Psme3 Proteasome activator complex subunit 3 in Mus musculus [P61290] (entries 1 to 198 of 397)

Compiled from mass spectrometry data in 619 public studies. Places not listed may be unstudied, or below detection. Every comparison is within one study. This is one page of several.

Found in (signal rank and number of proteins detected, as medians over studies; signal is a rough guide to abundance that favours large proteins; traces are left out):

- activated B cells [no. 330 of 7800 (2 studies, 310 to 350)]
- blood progenitor cells [no. 570 of 8300 (1 study)]
- activated splenocytes [no. 450 of 5000 (1 study)]
- femur [no. 510 of 6200 (1 study)]
- forearm bone [no. 520 of 6400 (1 study)]
- Hoxb8 progenitor cells [no. 480 of 4800 (1 study)]
- preCFU-E bone marrow progenitors [no. 470 of 4400 (1 study)]
- pelvis [no. 570 of 6100 (1 study)]
- Pfa1 cells [no. 500 of 4100 (1 study)]
- spermatogonia [no. 610 of 5900 (2 studies, 500 to 710)]
- J774A.1 cells [no. 610 of 5900 (1 study)]
- KPK cells [no. 480 of 3700 (1 study)]
- spermatocytes [no. 670 of 7000 (1 study)]
- pluripotent stem cells [no. 670 of 7000 (1 study)]
- CD8+ T cells [no. 650 of 6500 (15 studies, middle half 510 to 1100)]
- Th2 cells [no. 680 of 7200 (2 studies, 340 to 1000)]
- forebrain excitatory neurons [no. 560 of 4700 (1 study)]
- neuroblastoma tumor [no. 760 of 8200 (2 studies, 600 to 910)]
- gastruloids [no. 600 of 5000 (1 study)]
- pancreatic cancer organoids [no. 610 of 5100 (1 study)]
- fetal liver HSPCs [no. 530 of 3800 (1 study)]
- calvaria [no. 590 of 4600 (1 study)]
- BMA3.1A7 cells [no. 660 of 5500 (1 study)]
- RAW264.7 cells [no. 640 of 4900 (5 studies, 490 to 1000)]
- embryo head [no. 790 of 7400 (1 study)]
- hematopoietic progenitor cells [no. 750 of 6600 (1 study)]
- pre-B cells [no. 510 of 3000 (2 studies, 390 to 630)]
- somites [no. 810 of 7500 (1 study)]
- E0771 cells [no. 720 of 6000 (1 study)]
- mIMCD-3 cells [no. 670 of 5100 (2 studies, 550 to 780)]
- thymus [no. 830 of 7800 (3 studies, 820 to 880)]
- head [no. 730 of 5800 (1 study)]
- immortalized bone marrow-derived macrophages [no. 640 of 4400 (5 studies, 570 to 880)]
- Ba/F3 cells [no. 680 of 4900 (3 studies, 670 to 690)]
- T-cell blasts [no. 630 of 4100 (1 study)]
- muscle satellite cells [no. 510 of 2700 (1 study)]
- mammary tumor cells [no. 530 of 2800 (2 studies, 460 to 600)]
- embryonic stem cells [no. 710 of 4900 (26 studies, middle half 520 to 900)]
- anterior presomitic mesoderm [no. 890 of 7500 (1 study)]
- Neuro-2a cells [no. 760 of 5200 (4 studies, 620 to 1600)]
- neural stem cells [no. 680 of 4000 (3 studies, 440 to 1400)]
- immortalized macrophages [no. 630 of 3400 (2 studies, 550 to 710)]
- posterior presomitic mesoderm [no. 930 of 7400 (1 study)]
- small cell lung cancer cells [no. 830 of 5700 (1 study)]
- retinal progenitor cells [no. 750 of 4700 (1 study)]
- MutuDC cells [no. 880 of 6400 (1 study)]
- reticulocytes [no. 490 of 2000 (1 study)]
- activated T cells [no. 530 of 2300 (1 study)]
- cytotoxic T cells [no. 920 of 6600 (5 studies, 780 to 1100)]
- embryonic cerebral cortex [no. 900 of 6200 (2 studies, 890 to 920)]
- BV-2 cells [no. 900 of 6000 (5 studies, 780 to 1700)]
- preMegE bone marrow progenitors [no. 760 of 4200 (1 study)]
- renal proximal tubule cells [no. 550 of 2000 (1 study)]
- pancreas [no. 1000 of 7000 (3 studies, 850 to 1900)]
- cortical neurons (Mus musculus with West Nile virus) [no. 850 of 4800 (1 study)]
- round spermatids [no. 960 of 6100 (2 studies, 940 to 980)]
- B16-F10 cells [no. 1100 of 7400 (1 study)]
- AML cells [no. 920 of 5600 (1 study)]
- neocortex [no. 900 of 5100 (1 study)]
- bone marrow pro/pre-B cells [no. 820 of 4200 (1 study)]
- leukemia stem cells [no. 1000 of 6100 (2 studies, 380 to 1600)]
- Hepa 1-6 cells [no. 1000 of 6100 (2 studies, 810 to 1200)]
- spinal cord neural stem cells [no. 960 of 5400 (1 study)]
- B16 cells [no. 990 of 5600 (1 study)]
- spinal cord macrophages [no. 1200 of 8400 (1 study)]
- blood myeloid cells [no. 1000 of 6000 (1 study)]
- blastocyst [no. 880 of 4300 (4 studies, 530 to 960)]
- LSK hematopoietic stem and progenitor cells [no. 530 of 1500 (1 study)]
- tenocytes [no. 1100 of 6200 (1 study)]
- spleen [no. 1100 of 6300 (12 studies, middle half 860 to 1300)]
- NIH-3T3 cells [no. 930 of 4600 (8 studies, middle half 710 to 1000)]
- embryo [no. 1000 of 5400 (2 studies, 760 to 1300)]
- dentate gyrus granule cell layer [no. 860 of 3700 (1 study)]
- late 2-cell embryo [no. 1000 of 5200 (2 studies, 890 to 1100)]
- primary myoblasts [no. 1000 of 5000 (2 studies, 370 to 1600)]
- RAW264.7 cells (Mus musculus with Streptococcus suis) [no. 750 of 2800 (1 study)]
- CD4+ T cells [no. 1200 of 6600 (8 studies, middle half 780 to 1500)]
- Pfa1 embryonic fibroblasts [no. 630 of 1900 (1 study)]
- MPC3 cells [no. 720 of 2500 (1 study)]
- NCU10K cells [no. 870 of 3600 (1 study)]
- kidney medullary cells [no. 940 of 4200 (1 study)]
- lung adenocarcinoma cells [no. 1100 of 5500 (1 study)]
- pancreatic cancer cells [no. 1300 of 7100 (1 study)]
- late 1-cell embryo [no. 1100 of 5200 (2 studies, 1000 to 1200)]
- tail tendon [no. 720 of 2300 (1 study)]
- neural progenitor cells [no. 730 of 2400 (3 studies, 380 to 750)]
- pancreatic epithelial cells [no. 1100 of 5400 (1 study)]
- MII oocytes [no. 1100 of 5200 (3 studies, 870 to 1200)]
- spleen B cells [no. 1200 of 5900 (2 studies, 1000 to 1300)]
- MEF cells [no. 1100 of 5100 (1 study)]
- cortical cultures [no. 790 of 2700 (2 studies, 460 to 1100)]
- IMG microglial cells [no. 1400 of 7700 (2 studies, 1300 to 1400)]
- spinal cord stem cell cultures [no. 1100 of 4900 (1 study)]
- AML12 cells [no. 1000 of 4100 (3 studies, 840 to 1100)]
- CGR8 cells [no. 1200 of 6000 (1 study)]
- ML-1 cells [no. 1300 of 7000 (1 study)]
- spleen T cells [no. 920 of 3300 (1 study)]
- embryonic fibroblasts [no. 1100 of 5000 (25 studies, middle half 920 to 1400)]
- microglia [no. 1300 of 6100 (8 studies, middle half 1000 to 1600)]
- bone marrow stromal cells [no. 460 of 800 (1 study)]
- oocytes and preimplantation embryos [no. 830 of 2600 (1 study)]
- bone marrow [no. 1100 of 4400 (4 studies, 760 to 1500)]
- 4-cell embryo [no. 970 of 3600 (2 studies, 800 to 1200)]
- fibroblasts [no. 1300 of 6400 (2 studies, 1200 to 1400)]
- cardiac outflow tract [no. 1300 of 6200 (1 study)]
- oocytes [no. 990 of 3600 (5 studies, 580 to 1800)]
- C2C12 cells [no. 1300 of 6100 (2 studies, 1200 to 1400)]
- testis [no. 1200 of 5500 (8 studies, middle half 870 to 1600)]
- lymph node T cells [no. 1400 of 7000 (1 study)]
- peritoneal macrophages [no. 1400 of 6800 (1 study)]
- γδT17 cells [no. 1300 of 6100 (1 study)]
- CT26 cells [no. 800 of 2100 (1 study)]
- macrophages [no. 1300 of 5500 (2 studies, 940 to 1600)]
- LM3 cells [no. 1300 of 5800 (1 study)]
- hippocampal CA pyramidal cell layer [no. 1100 of 3800 (1 study)]
- cortical cultures (Mus musculus with Human alphaherpesvirus 1) [no. 1200 of 4100 (1 study)]
- bone marrow-derived macrophages [no. 1400 of 5600 (10 studies, middle half 1100 to 1500)]
- ovary [no. 1500 of 6900 (2 studies, 1000 to 2000)]
- peritoneal mast cells [no. 1300 of 4700 (1 study)]
- intestinal organoids [no. 1200 of 4600 (3 studies, 710 to 1300)]
- natural killer cells [no. 1200 of 4600 (2 studies, 800 to 1700)]
- T cells [no. 1300 of 5100 (4 studies, 710 to 2100)]
- hematopoietic stem cells [no. 1300 of 5100 (2 studies, 390 to 2200)]
- lens [no. 1000 of 3200 (1 study)]
- Hoxb8-derived macrophages [no. 1300 of 5100 (2 studies, 970 to 1700)]
- LLC cells [no. 1400 of 5500 (1 study)]
- bone marrow inflammatory monocytes [no. 1500 of 6700 (1 study)]
- 8-cell embryo [no. 1200 of 3900 (2 studies, 880 to 1400)]
- splenic red pulp macrophages [no. 1500 of 6400 (1 study)]
- NSC-34 cells [no. 1500 of 6300 (1 study)]
- CLU177 cells [no. 1200 of 4100 (1 study)]
- KP-1 cells [no. 1100 of 3600 (1 study)]
- preosteoclasts [no. 1400 of 5600 (1 study)]
- dentate gyrus [no. 1300 of 4700 (1 study)]
- intestine [no. 1700 of 7600 (3 studies, 1400 to 2700)]
- marginal zone B cells [no. 1400 of 4900 (1 study)]
- splenic marginal zone B cells [no. 1400 of 4900 (1 study)]
- 2-cell embryo [no. 850 of 1800 (2 studies, 820 to 880)]
- cultured microglia [no. 1700 of 7000 (1 study)]
- iKras PDAC cells [no. 1400 of 5100 (1 study)]
- brain endothelial cells [no. 1600 of 6400 (2 studies, 520 to 2700)]
- 1-cell embryo [no. 900 of 2000 (2 studies, 860 to 940)]
- primary hepatocytes [no. 1400 of 4900 (2 studies, 1100 to 1800)]
- pericytes [no. 1400 of 5000 (1 study)]
- morula [no. 1000 of 2400 (4 studies, 890 to 1300)]
- primary neurons [no. 2000 of 9200 (1 study)]
- GT1-7 cells [no. 1300 of 3700 (1 study)]
- B cells [no. 1600 of 6000 (3 studies, 1100 to 1800)]
- C2C12 myotubes [no. 1300 of 3700 (4 studies, 540 to 2000)]
- paw skin [no. 1800 of 6900 (2 studies, 1700 to 1800)]
- Hoxb8-derived neutrophils [no. 1300 of 3900 (1 study)]
- granulosa cells [no. 1200 of 3200 (1 study)]
- mast cells [no. 1700 of 6600 (1 study)]
- adipose tissue [no. 1700 of 6500 (1 study)]
- ileum [no. 1700 of 6100 (1 study)]
- neural retina [no. 1700 of 6200 (2 studies, 1400 to 2000)]
- hepatoma cells [no. 2000 of 8600 (1 study)]
- Y1 cells [no. 1300 of 3400 (1 study)]
- intestinal crypts [no. 1400 of 3800 (2 studies, 120 to 2600)]
- activated CD4+ T cells [no. 1500 of 4600 (2 studies, 1400 to 1700)]
- Th17 cells [no. 1500 of 4600 (2 studies, 770 to 2300)]
- MH22a cells [no. 1800 of 6300 (1 study)]
- Hoxb8-FL cells [no. 1200 of 2600 (1 study)]
- muscle stem cells [no. 1800 of 5900 (2 studies, 1500 to 2000)]
- monocytic MDSCs [no. 1000 of 1900 (1 study)]
- calvarial osteoblasts [no. 1600 of 4800 (1 study)]
- distal colon [no. 1800 of 6000 (1 study)]
- cortical GFP-negative cells [no. 1500 of 3900 (2 studies, 710 to 2300)]
- jejunum [no. 1800 of 5400 (3 studies, 1200 to 2900)]
- proximal colon [no. 1900 of 5900 (1 study)]
- germinal vesicle oocytes [no. 1500 of 3800 (2 studies, 1000 to 1900)]
- astrocytes [no. 2000 of 6800 (2 studies, 1700 to 2200)]
- colon epithelial cells [no. 1700 of 4700 (5 studies, 930 to 1800)]
- skin [no. 1300 of 2700 (3 studies, 1200 to 1300)]
- Paneth cells [no. 1700 of 4600 (1 study)]
- cortical neurons [no. 1800 of 5500 (7 studies, 910 to 3300)]
- abscess interface (Mus musculus with Staphylococcus aureus) [no. 1200 of 2200 (1 study)]
- colon (Mus musculus with Citrobacter rodentium) [no. 1700 of 4700 (1 study)]
- retina [no. 1700 of 4600 (8 studies, middle half 1700 to 2400)]
- diaphragm [no. 1900 of 6100 (1 study)]
- visceral adipose tissue [no. 2300 of 8700 (1 study)]
- C2C12 myoblasts [no. 1000 of 1700 (1 study)]
- bone marrow neutrophils [no. 1500 of 3700 (4 studies, 570 to 1700)]
- glomeruli [no. 2500 of 9700 (1 study)]
- gonadal white adipocytes [no. 2200 of 7600 (1 study)]
- metaphase II oocytes [no. 1000 of 1600 (1 study)]
- splenic CD4+ T cells [no. 1100 of 1700 (1 study)]
- N9 microglia [no. 2100 of 6300 (1 study)]
- bone marrow monocytes [no. 1700 of 4100 (1 study)]
- quadriceps muscle [no. 1700 of 4200 (2 studies, 430 to 3000)]
- full-grown oocytes [no. 1500 of 3200 (2 studies, 960 to 2000)]
- subcutaneous adipose tissue [no. 2500 of 8700 (1 study)]
- colon epithelium (Mus musculus with Citrobacter rodentium) [no. 2100 of 6300 (1 study)]
- mini-oocytes [no. 2100 of 6000 (1 study)]
- hepatocytes [no. 1900 of 5300 (4 studies, 440 to 2400)]
- alveolar macrophages [no. 1700 of 4000 (1 study)]
- kidney abscess (Mus musculus with Staphylococcus aureus) [no. 1200 of 2100 (1 study)]
- bEnd.3 cells [no. 2000 of 5300 (2 studies, 1300 to 2700)]